Title: Proteome of juvenile rhesus macaque thymus (rows 1–235 of 6821)

Thymus, the organ where T cells mature, was collected from female rhesus macaques about three years old. Proteins were measured by data-independent acquisition mass spectrometry. The thymus is large and densely packed with developing lymphocytes in young animals and shrinks with age.

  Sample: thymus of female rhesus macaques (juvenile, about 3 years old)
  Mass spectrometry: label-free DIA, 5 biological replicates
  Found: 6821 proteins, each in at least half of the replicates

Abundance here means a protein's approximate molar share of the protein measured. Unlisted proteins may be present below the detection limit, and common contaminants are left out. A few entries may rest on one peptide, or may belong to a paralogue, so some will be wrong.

id	name	amount (%)
A0A1D5Q8M5		11
HIST1H4K	Histone H4	8.5
A0A1D5R944		7.4
F7B0Z5		4.9
A0A1D5RBZ3		4.5
HBB	Hemoglobin subunit epsilon 1	4
A0A1D5Q7K7		3.6
LOC700393	Actin, cytoplasmic 1	2.8
EGK_15803	Albumin	1.8
HIST1H1C	Histone H1.2	1.8
HBA	Hemoglobin subunit alpha	1.1
PFN1	Profilin	0.71
GAPDH	Glyceraldehyde-3-phosphate dehydrogenase	0.59
EGK_13841	Heterogeneous nuclear ribonucleoproteins A2/B1	0.56
H1-5	H1.5 linker histone, cluster member	0.53
F6RL33	Ig-like domain-containing protein	0.52
VIM	Vimentin	0.51
H9Z595		0.51
EEF1A1	Elongation factor 1-alpha	0.47
TUBB1	Tubulin beta chain	0.45
A0A1D5QYU3		0.44
COL1A2	Collagen alpha-2(I) chain	0.4
EGK_06583	Hemoglobin epsilon chain	0.39
TRIMCyp	Peptidyl-prolyl cis-trans isomerase A	0.37
HSP90AB1	Heat shock protein 90 alpha family class B member 1	0.35
A0A1D5Q9B4		0.34
PKM2	Pyruvate kinase	0.34
HNRNPC	Heterogeneous nuclear ribonucleoproteins C1/C2 isoform b	0.3
CFL1	Cofilin 1	0.29
EGK_04613	Collagen alpha-1(III) chain	0.28
HSPA8	Heat shock cognate 71 kDa protein	0.28
F7B0T9		0.27
KIF11	Kinesin-like protein KIF11	0.26
MDH2	Malate dehydrogenase	0.24
HNRNPK	Heterogeneous nuclear ribonucleoprotein K	0.24
A0A1D5QP80		0.22
EGK_09087	Actin, cytoplasmic 1	0.22
ENO1	phosphopyruvate hydratase	0.22
F7HTW4		0.21
EGK_01542	Heat shock 70 kDa protein 6	0.21
A0A1D5R1N5		0.21
H2AZ1	Histone H2A	0.2
A0A1D5RC92		0.18
ACTA2	Actin, cytoplasmic 1	0.17
PCBP1	Poly(rC)-binding protein 1	0.16
H2AC21	Histone H2A	0.16
TRAP1	Heat shock protein 75 kDa, mitochondrial	0.16
RDX	Radixin	0.16
A0A1D5QAJ7		0.15
PLS3	Plastin-3	0.15
ATP5F1B	ATP synthase subunit beta	0.15
PRDX1	Peroxiredoxin-1	0.15
HNRNPU	Heterogeneous nuclear ribonucleoprotein U	0.14
LCP1	Lymphocyte cytosolic protein 1	0.14
F6W0E5		0.14
HNRNPD	Heterogeneous nuclear ribonucleoprotein D0	0.14
TUBB2B	Tubulin beta chain	0.14
PRDX2	Peroxiredoxin-2	0.13
SLC25A43	Solute carrier family 25 member 43	0.12
ARHGDIB	Rho GDP dissociation inhibitor beta	0.12
LMNB1	Lamin B1	0.12
DCN	Decorin	0.12
ATP5F1A	ATP synthase subunit alpha	0.12
MT-CO2	Cytochrome c oxidase subunit 2	0.12
CORO1A	Coronin	0.11
TPM3	Tropomyosin 3	0.11
HNRNPH1	Heteroous nuclear ribonucleoprotein H1	0.11
NCL	Nucleolin	0.11
EGK_19750	Prosaposin	0.11
MDH1	Malate dehydrogenase	0.11
ENO3	Beta-enolase	0.11
F6U045		0.11
PDIA3	Protein disulfide-isomerase	0.1
A0A1D5Q4B0		0.1
PGK1	Phosphoglycerate kinase	0.1
B2M	Beta-2-microglobulin	0.1
A0A1D5RIA2		0.1
RPS27A	Ubiquitin-ribosomal protein eS31 fusion protein	0.1
A0A1D5QBE0		0.098
LUM	Lumican	0.097
F6SYJ3		0.097
KCNH5	Potassium voltage-gated channel subfamily H member 5	0.095
KIF21B	Kinesin family member 21B	0.094
SRSF1	Serine/arginine-rich splicing factor 1	0.092
RAC1	small monomeric GTPase	0.092
MYL6	Myosin light polypeptide 6	0.091
RAB15	Ras-related protein Rab-15	0.09
ANXA6	Annexin	0.09
TPI1	Triosephosphate isomerase	0.088
A0A1D5R9W7		0.087
PCBP2	Poly(rC) binding protein 2	0.087
HSPD1	60 kDa heat shock protein, mitochondrial	0.086
ANXA5	Annexin	0.086
HADH	Hydroxyacyl-coenzyme A dehydrogenase, mitochondrial	0.085
OGN	Mimecan	0.085
NEFL	Neurofilament light polypeptide	0.084
ANP32A	Acidic leucine-rich nuclear phosphoprotein 32 family member	0.082
RAN	GTP-binding nuclear protein Ran	0.082
H9H2N4		0.081
TF	Serotransferrin	0.08
A0A1D5QPJ7		0.08
A0A1D5RFB1		0.078
THUMPD2	U6 snRNA (guanine-N(2))-methyltransferase THUMPD2	0.078
UCP1	Uncoupling protein 1	0.078
ETFB	Electron transfer flavoprotein subunit beta	0.077
EGK_18661	Mammalian defensins domain-containing protein	0.077
TMPO	Thymopoietin	0.077
F7EZT6		0.077
ACO2	Aconitate hydratase, mitochondrial	0.077
RAC2	small monomeric GTPase	0.076
LDHB	L-lactate dehydrogenase	0.076
PEBP1	Phosphatidylethanolamine-binding protein 1	0.076
ACAA2	3-ketoacyl-CoA thiolase, mitochondrial	0.076
DDX17	RNA helicase	0.074
NME2	Nucleoside diphosphate kinase	0.074
UQCRC1	Cytochrome b-c1 complex subunit 1, mitochondrial	0.073
GSTP1	Glutathione S-transferase	0.073
H2BC10	Histone H2B	0.073
EGK_14701	RNA helicase	0.072
EEF2	Elongation factor 2	0.072
RAB33B	small monomeric GTPase	0.071
LDHA	L-lactate dehydrogenase	0.071
CRIP1	Cysteine-rich protein 1	0.071
KRT8	Keratin, type II cytoskeletal 8	0.069
RPLP2	Large ribosomal subunit protein P2	0.069
HNRNPA1	Heterogeneous nuclear ribonucleoprotein A1 isoform b	0.069
COL6A2	Collagen alpha-2(VI) chain	0.068
SOD1	Superoxide dismutase [Cu-Zn]	0.066
A0A1D5QNS3		0.066
HADHA	Trifunctional enzyme subunit alpha, mitochondrial	0.064
COTL1	Coactosin-like protein	0.063
A0A1D5QNL2		0.063
CS	Citrate synthase	0.063
F6QAX2	Tubulin beta chain	0.063
IFITM10	Cathepsin D	0.062
CYCS	Cytochrome c	0.062
F7AG60		0.062
COX5A	Cytochrome c oxidase subunit 5A, mitochondrial	0.061
A0A1D5QW59		0.061
EGK_17828	Isocitrate dehydrogenase [NADP]	0.061
A0A1D5Q0H4		0.06
F6TSQ5		0.06
HNRNPDL	Heterogeneous nuclear ribonucleoprotein D-like	0.06
HNRNPM	Heterogeneous nuclear ribonucleoprotein M	0.06
CALR	Calreticulin	0.06
PRDX6	Peroxiredoxin-6	0.059
A0A1D5QQZ2		0.059
EGK_21311	Thymosin beta-4	0.058
A0A1D5QYM6		0.057
SERPINA1	Alpha-1-antitrypsin	0.057
A0A1D5R3A7		0.057
DECR1	2,4-dienoyl-CoA reductase [(3E)-enoyl-CoA-producing], mitochondrial	0.057
MYH9	Myosin-9	0.056
TALDO1	Transaldolase	0.055
PMP2	Myelin P2 protein	0.055
FBLL1	Fibrillarin like 1	0.055
PRDX3	Thioredoxin-dependent peroxide reductase, mitochondrial	0.054
EGK_13158	Collagen alpha-1(VI) chain	0.054
SFPQ	Splicing factor proline and glutamine rich	0.054
FABP5	Fatty acid binding protein 5	0.053
A0A1D5Q4D3		0.053
TKT	Transketolase	0.053
NAV2	Neuron navigator 2	0.052
A0A1D5R4U5		0.052
H9H2V9	Ig-like domain-containing protein	0.051
YWHAE	14-3-3 protein epsilon	0.051
VDAC2	Non-selective voltage-gated ion channel VDAC2	0.051
I0FHL1		0.051
RPS3	Small ribosomal subunit protein uS3	0.05
A0A1D5QEH5		0.05
MTPN	Myotrophin	0.049
H1-10	H1.10 linker histone	0.049
PRDX5	Peroxiredoxin-5	0.049
EGK_07584	Transitional endoplasmic reticulum ATPase	0.049
A0A1D5QVT4		0.049
COL6A3	Collagen alpha-3(VI) chain	0.049
LOC100430373	Peptidyl-prolyl cis-trans isomerase	0.048
A0A1D5R7T7		0.047
FLNA	Filamin-A isoform 2	0.047
APOA1	Apolipoprotein A-I	0.047
S100A6	Protein S100	0.047
A0A1D5QW22		0.046
MSN	Moesin	0.046
F7BSH9		0.046
COX6B1	Cytochrome c oxidase subunit 6B1	0.046
MACROH2A1	MacroH2A.1 histone	0.045
LOC106996346	Small ribosomal subunit protein uS2	0.045
AHCY	Adenosylhomocysteinase	0.044
HSPCA	Heat shock 90kDa protein 1, alpha	0.044
YWHAB	14-3-3 protein beta/alpha	0.044
F6TVL9		0.043
ACADVL	Very long-chain specific acyl-CoA dehydrogenase, mitochondrial	0.043
F6TLV2		0.043
PTGES3	Prostaglandin E synthase 3	0.042
F7B4B7		0.042
CALM1	EF-hand calcium-binding domain-containing protein 11	0.041
NONO	Non-POU domain-containing octamer-binding protein	0.041
FUBP1	Far upstream element-binding protein 1	0.041
A0A1D5RJF7		0.041
PRKDC	DNA-dependent protein kinase catalytic subunit	0.041
SOD2	Superoxide dismutase	0.041
F7H1H7		0.041
A0A1D5QZP3		0.04
SRSF7	Serine and arginine rich splicing factor 7	0.04
KATNAL2	Katanin p60 ATPase-containing subunit A-like 2	0.039
CCT8	T-complex protein 1 subunit theta	0.039
FASN	Fatty acid synthase	0.039
A0A1D5Q9M8		0.039
I0FIM4		0.038
A0A1D5Q5I8		0.038
DLST	Dihydrolipoyllysine-residue succinyltransferase component of 2-oxoglutarate dehydrogenase complex, mitochondrial	0.038
DES	Desmin	0.038
A0A1D5QCV8		0.038
SEPT7	Septin	0.037
A0A1D5Q8Y9		0.037
PTMS	Parathymosin	0.037
ZFC3H1	Zinc finger C3H1 domain-containing protein	0.037
I2CUW4		0.036
ARPC4	Actin-related protein 2/3 complex subunit 4	0.036
WDR1	WD repeat-containing protein 1	0.036
LOC705178	Cytochrome b-c1 complex subunit Rieske, mitochondrial	0.036
PGAM1	Phosphoglycerate mutase	0.036
F7DKI0	Ig-like domain-containing protein	0.036
TUFM	Elongation factor Tu	0.036
UBE2N	E2 ubiquitin-conjugating enzyme	0.036
F6XR95		0.035
HSPB1	Heat shock protein beta-1	0.035
SLC25A3	Solute carrier family 25 member 3	0.035
PPP2CB	Serine/threonine-protein phosphatase	0.035
RAB6A	small monomeric GTPase	0.035
TRIM72	RNA-binding protein FUS	0.035
STK11	ATP synthase F(1) complex subunit delta, mitochondrial	0.035
ACTR3	Actin-related protein 3	0.035
CAT	Catalase	0.034
Q9TS71	CALRETICULIN=RUBELLA virus RNA binding protein	0.034

Histones, hnRNPs and other nuclear proteins rank high, consistent with a tissue dominated by densely packed, dividing thymocytes. Haemoglobin and albumin come from blood in the organ.